# Proteins of human vertebral bone marrow collected post mortem (rows 1–209 of 5441)

Bone marrow was taken from vertebrae of adults at autopsy, as part of a study comparing marrow of the skull with marrow of other bones. The tissue had been fixed in paraformaldehyde, so proteins were extracted with a denaturing detergent protocol before digestion. Vertebral marrow is red, blood-forming marrow in adults, rich in developing granulocytes and red cells.

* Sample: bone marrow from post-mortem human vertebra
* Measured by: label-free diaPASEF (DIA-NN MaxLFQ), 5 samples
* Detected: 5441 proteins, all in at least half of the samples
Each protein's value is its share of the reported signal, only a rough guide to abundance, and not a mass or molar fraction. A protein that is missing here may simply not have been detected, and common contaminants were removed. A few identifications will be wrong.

rank	gene	name	amount (%)	detected_in
1	H4C1	Histone H4	3.9	5/5
2	H2BK1/H2BC5/H2BC1	Histone H2B type 2-K1	3.9	5/5
3	H2AC21	Histone H2A type 2-B	2.9	5/5
4	PRTN3	Myeloblastin	2.7	5/5
5	PRG2	Bone marrow proteoglycan	2	5/5
6	DEFA1/DEFA3	Neutrophil defensin 1	1.6	5/5
7	EPX	Eosinophil peroxidase	1.2	5/5
8	ELANE	Neutrophil elastase	1.1	5/5
9	H3-3A	Histone H3.3	1.1	5/5
10	H2AZ1/H2AZ2	Histone H2A.Z	1	5/5
11	RNASE3	Eosinophil cationic protein	1	5/5
12	MPO	Myeloperoxidase	0.94	5/5
13	CTSG	Cathepsin G	0.85	5/5
14	H2AC4/H2AC20/H2AC18/…	Histone H2A type 1-B/E	0.77	5/5
15	HBA1	Hemoglobin subunit alpha	0.71	5/5
16	ALB	Albumin	0.64	5/5
17	UBA52	Ubiquitin-ribosomal protein eL40 fusion protein	0.6	5/5
18	H1-4/H1-3/H1-2	Histone H1.4	0.6	5/5
19	LTF	Lactotransferrin	0.59	5/5
20	S100A8	Protein S100-A8	0.58	5/5
21	H2BC5	Histone H2B type 1-D	0.57	5/5
22	ACTB/ACTG1	Actin, cytoplasmic 1	0.56	5/5
23	CA1	Carbonic anhydrase 1	0.5	5/5
24	LYZ	Lysozyme C	0.48	5/5
25	FTL	Ferritin light chain	0.48	5/5
26	S100A9	Protein S100-A9	0.4	5/5
27	H1-5	Histone H1.5	0.39	5/5
28	COL1A2	Collagen alpha-2(I) chain	0.33	5/5
29	SERPINA1	Alpha-1-antitrypsin	0.33	5/5
30	HBD	Hemoglobin subunit delta	0.31	5/5
31	HBB	Hemoglobin subunit beta	0.3	5/5
32	CEACAM6	Cell adhesion molecule CEACAM6	0.3	5/5
33	SLC4A1	Band 3 anion transport protein	0.29	5/5
34	CAMP	Cathelicidin antimicrobial peptide	0.28	5/5
35	PRDX2	Peroxiredoxin-2	0.27	5/5
36	S100A12	Protein S100-A12	0.26	5/5
37	SMCHD1	Structural maintenance of chromosomes flexible hinge domain-containing protein 1	0.26	5/5
38	FTH1	Ferritin heavy chain	0.26	5/5
39	BPI	Bactericidal permeability-increasing protein	0.25	5/5
40	TKT	Transketolase	0.23	5/5
41	CAT	Catalase	0.22	5/5
42	SERPINB1	Leukocyte elastase inhibitor	0.22	5/5
43	COL3A1	Collagen alpha-1(III) chain	0.22	5/5
44	HNRNPU	Heterogeneous nuclear ribonucleoprotein U	0.21	5/5
45	COL1A1	Collagen alpha-1(I) chain	0.21	5/5
46	HMGB1	High mobility group protein B1	0.21	5/5
47	HSP90AB1	Heat shock protein HSP 90-beta	0.2	5/5
48	STOM	Stomatin	0.2	5/5
49	XPNPEP3	Xaa-Pro aminopeptidase 3	0.19	5/5
50	RPS15A	Small ribosomal subunit protein uS8	0.19	5/5
51	GAPDH	Glyceraldehyde-3-phosphate dehydrogenase	0.19	5/5
52	H2AC20/H2AC18	Histone H2A type 2-C	0.18	5/5
53	S100A4	Protein S100-A4	0.17	5/5
54	LCN2	Neutrophil gelatinase-associated lipocalin	0.17	5/5
55	VIM	Vimentin	0.17	5/5
56	SNRPGP15/SNRPG	Putative small nuclear ribonucleoprotein G-like protein 15	0.16	5/5
57	POTEF/POTEI/POTEJ/…	POTE ankyrin domain family member F	0.16	5/5
58	HSP90B1	Endoplasmin	0.16	5/5
59	H3-7	Histone H3-7	0.16	5/5
60	RPL10	Large ribosomal subunit protein uL16	0.15	5/5
61	HBM	Hemoglobin subunit mu	0.15	5/5
62	GCA	Grancalcin	0.15	5/5
63	H1-0	Histone H1.0	0.14	5/5
64	MX1	Interferon-induced GTP-binding protein Mx1	0.14	5/5
65	RPL15	Large ribosomal subunit protein eL15	0.14	5/5
66	AZU1	Azurocidin	0.14	5/5
67	HMGB2	High mobility group protein B2	0.14	5/5
68	TSPO	Translocator protein	0.14	5/5
69	H2BC17/H2BC20P/H2BC19P/…	Histone H2B type 1-O	0.14	5/5
70	RNASE2	Non-secretory ribonuclease	0.14	5/5
71	TF	Serotransferrin	0.13	5/5
72	TTR	Transthyretin	0.13	5/5
73	RPS13	Small ribosomal subunit protein uS15	0.13	5/5
74	HNRNPA2B1	Heterogeneous nuclear ribonucleoproteins A2/B1	0.13	5/5
75	GPI	Glucose-6-phosphate isomerase	0.13	5/5
76	PFN1	Profilin-1	0.13	5/5
77	AKR1E2	1,5-anhydro-D-fructose reductase	0.13	5/5
78	PKM	Pyruvate kinase PKM	0.13	5/5
79	ZBTB20	Zinc finger and BTB domain-containing protein 20	0.12	5/5
80	TUBA3E/TUBA1A	Tubulin alpha-3E chain	0.12	5/5
81	ARHGDIB	Rho GDP-dissociation inhibitor 2	0.12	5/5
82	HSF1	Heat shock factor protein 1	0.12	5/5
83	IGHG1	Immunoglobulin heavy constant gamma 1	0.12	5/5
84	ACTBL2	Beta-actin-like protein 2	0.12	5/5
85	RAC2/RAC1	Ras-related C3 botulinum toxin substrate 2	0.12	5/5
86	IGHA1/IGHA2	Immunoglobulin heavy constant alpha 1	0.12	5/5
87	HYI	Putative hydroxypyruvate isomerase	0.12	5/5
88	RPL19	Large ribosomal subunit protein eL19	0.12	5/5
89	RPL35A	Large ribosomal subunit protein eL33	0.12	5/5
90	HSP90AA1	Heat shock protein HSP 90-alpha	0.12	5/5
91	RPL6	Large ribosomal subunit protein eL6	0.11	5/5
92	KIDINS220	Kinase D-interacting substrate of 220 kDa	0.11	5/5
93	PDIA3	Protein disulfide-isomerase A3	0.11	5/5
94	ATP5F1B	ATP synthase F(1) complex subunit beta, mitochondrial	0.11	5/5
95	PGLYRP1	Peptidoglycan recognition protein 1	0.11	5/5
96	CLIC1	Chloride intracellular channel protein 1	0.11	5/5
97	STXBP5	Syntaxin-binding protein 5	0.11	5/5
98	EEF1G	Elongation factor 1-gamma	0.11	5/5
99	MYH9	Myosin-9	0.11	5/5
100	HP	Haptoglobin	0.1	5/5
101	MRPL38	Large ribosomal subunit protein mL38	0.1	5/5
102	TUBA1A	Tubulin alpha-1A chain	0.1	5/5
103	CORO1A	Coronin-1A	0.1	5/5
104	CLC	Galectin-10	0.1	5/5
105	S100A6	Protein S100-A6	0.1	5/5
106	RNF112	RING finger protein 112	0.1	4/5
107	KLHDC8B	Kelch domain-containing protein 8B	0.1	5/5
108	RAN	GTP-binding nuclear protein Ran	0.099	5/5
109	TUFM	Elongation factor Tu, mitochondrial	0.099	5/5
110	ANXA5	Annexin A5	0.098	5/5
111	NPM1	Nucleophosmin	0.098	5/5
112	SRSF3	Serine/arginine-rich splicing factor 3	0.098	5/5
113	SNRPB/SNRPN	Small nuclear ribonucleoprotein-associated proteins B and B'	0.097	5/5
114	LCP1	Plastin-2	0.096	5/5
115	LDHB	L-lactate dehydrogenase B chain	0.095	5/5
116	CSTB	Cystatin-B	0.094	5/5
117	LDHA	L-lactate dehydrogenase A chain	0.094	5/5
118	EEA1	Early endosome antigen 1	0.094	5/5
119	HSPB1	Heat shock protein beta-1	0.093	5/5
120	CALR	Calreticulin	0.092	5/5
121	VPS13B	Intermembrane lipid transfer protein VPS13B	0.092	5/5
122	MNDA	Myeloid cell nuclear differentiation antigen	0.092	5/5
123	HSPE1	10 kDa heat shock protein, mitochondrial	0.091	5/5
124	GANAB	Neutral alpha-glucosidase AB	0.088	5/5
125	TUBB	Tubulin beta chain	0.086	5/5
126	EEF2	Elongation factor 2	0.086	5/5
127	CUL3	Cullin-3	0.084	5/5
128	HNRNPA1	Heterogeneous nuclear ribonucleoprotein A1	0.084	5/5
129	PPBP	Platelet basic protein	0.084	5/5
130	TRAP1	Heat shock protein 75 kDa, mitochondrial	0.083	5/5
131	PRPS1	Ribose-phosphate pyrophosphokinase 1	0.083	5/5
132	BLVRB	Flavin reductase (NADPH)	0.083	5/5
133	TFRC	Transferrin receptor protein 1	0.082	5/5
134	PRDX6	Peroxiredoxin-6	0.082	5/5
135	RPL8	Large ribosomal subunit protein uL2	0.081	5/5
136	C3	Complement C3	0.081	5/5
137	IGKV3D-11/IGKV3-11	Immunoglobulin kappa variable 3D-11	0.081	5/5
138	AKR1C3	Aldo-keto reductase family 1 member C3	0.081	5/5
139	ACTG2/ACTA1	Actin, gamma-enteric smooth muscle	0.08	5/5
140	PSME1	Proteasome activator complex subunit 1	0.08	5/5
141	ANXA1	Annexin A1	0.079	5/5
142	ITGAM	Integrin alpha-M	0.079	5/5
143	FN1	Fibronectin	0.079	5/5
144	HSPA1A/HSPA1B	Heat shock 70 kDa protein 1A	0.079	5/5
145	FGB	Fibrinogen beta chain	0.079	5/5
146	RPS4Y1/RPS4X	Small ribosomal subunit protein eS4, Y isoform 1	0.078	5/5
147	IGKV3-20	Immunoglobulin kappa variable 3-20	0.077	5/5
148	PSMA1	Proteasome subunit alpha type-1	0.077	5/5
149	RPL27	Large ribosomal subunit protein eL27	0.077	5/5
150	PGD	6-phosphogluconate dehydrogenase, decarboxylating	0.076	5/5
151	CYBA	Cytochrome b-245 light chain	0.075	5/5
152	MACROH2A1	Core histone macro-H2A.1	0.075	5/5
153	RPL35	Large ribosomal subunit protein uL29	0.074	5/5
154	UBE2V1/UBE2V2	Ubiquitin-conjugating enzyme E2 variant 1	0.074	5/5
155	FGA	Fibrinogen alpha chain	0.073	5/5
156	PPIB	Peptidyl-prolyl cis-trans isomerase B	0.072	5/5
157	XRCC5	X-ray repair cross-complementing protein 5	0.072	5/5
158	SDR39U1	Epimerase family protein SDR39U1	0.072	5/5
159	LGALS3	Galectin-3	0.072	5/5
160	RPS11	Small ribosomal subunit protein uS17	0.071	5/5
161	TTN	Titin	0.071	5/5
162	RPS18	Small ribosomal subunit protein uS13	0.07	5/5
163	CTSC	Dipeptidyl peptidase 1	0.07	5/5
164	DNAJA1	DnaJ homolog subfamily A member 1	0.07	5/5
165	TBCK	TBC domain-containing protein kinase-like protein	0.07	5/5
166	RPS9	Small ribosomal subunit protein uS4	0.068	5/5
167	PDCD10	Programmed cell death protein 10	0.066	5/5
168	ALYREF	THO complex subunit 4	0.066	5/5
169	ATP5F1A	ATP synthase F(1) complex subunit alpha, mitochondrial	0.066	5/5
170	SPTB	Spectrin beta chain, erythrocytic	0.066	5/5
171	FBLL1/FBL	RNA 2'-O-methyltransferase FBLL1	0.066	5/5
172	P4HB	Protein disulfide-isomerase	0.065	5/5
173	IDH2	Isocitrate dehydrogenase [NADP], mitochondrial	0.065	5/5
174	NSFL1C	NSFL1 cofactor p47	0.065	5/5
175	A2M	Alpha-2-macroglobulin	0.065	5/5
176	HPX	Hemopexin	0.064	5/5
177	RPN1	Dolichyl-diphosphooligosaccharide--protein glycosyltransferase subunit 1	0.064	5/5
178	ENO1	Alpha-enolase	0.064	5/5
179	ANXA6	Annexin A6	0.064	5/5
180	SERPINA3	Alpha-1-antichymotrypsin	0.064	5/5
181	CYC1	Cytochrome c1, heme protein, mitochondrial	0.062	5/5
182	CREG1	Protein CREG1	0.062	5/5
183	MCM3	DNA replication licensing factor MCM3	0.062	5/5
184	H2BC1	Histone H2B type 1-A	0.062	5/5
185	MED23	Mediator of RNA polymerase II transcription subunit 23	0.061	5/5
186	CCT8	T-complex protein 1 subunit theta	0.06	5/5
187	ANXA3	Annexin A3	0.06	5/5
188	PSMD7	26S proteasome non-ATPase regulatory subunit 7	0.059	5/5
189	RPS7	Small ribosomal subunit protein eS7	0.059	5/5
190	RPL7	Large ribosomal subunit protein uL30	0.059	5/5
191	AKAP9	A-kinase anchor protein 9	0.059	5/5
192	HSPD1	60 kDa heat shock protein, mitochondrial	0.059	5/5
193	HSPA8	Heat shock cognate 71 kDa protein	0.059	5/5
194	TPM3	Tropomyosin alpha-3 chain	0.059	5/5
195	FTSJ1	tRNA (cytidine(32)/guanosine(34)-2'-O)-methyltransferase	0.059	4/5
196	FLNA	Filamin-A	0.058	5/5
197	RABL3	Rab-like protein 3	0.058	5/5
198	THBS1	Thrombospondin-1	0.058	5/5
199	SPTA1	Spectrin alpha chain, erythrocytic 1	0.058	5/5
200	MSN	Moesin	0.057	5/5
201	RPL24	Large ribosomal subunit protein eL24	0.056	5/5
202	ANXA11	Annexin A11	0.056	5/5
203	SRI	Sorcin	0.056	5/5
204	MTHFD1	C-1-tetrahydrofolate synthase, cytoplasmic	0.056	5/5
205	RPL21	Large ribosomal subunit protein eL21	0.056	5/5
206	PNP	Purine nucleoside phosphorylase	0.055	5/5
207	LAMP2	Lysosome-associated membrane glycoprotein 2	0.055	5/5
208	NCL	Nucleolin	0.054	5/5
209	TCP1	T-complex protein 1 subunit alpha	0.054	5/5

Granule proteins of developing neutrophils rank near the top, including myeloblastin, neutrophil elastase, myeloperoxidase, cathepsin G and the defensins. Eosinophil granule proteins (bone marrow proteoglycan, eosinophil peroxidase and eosinophil cationic protein) and red-cell proteins such as haemoglobins, carbonic anhydrase 1 and band 3 are also prominent. Type I and III collagens come from the surrounding bone and connective tissue.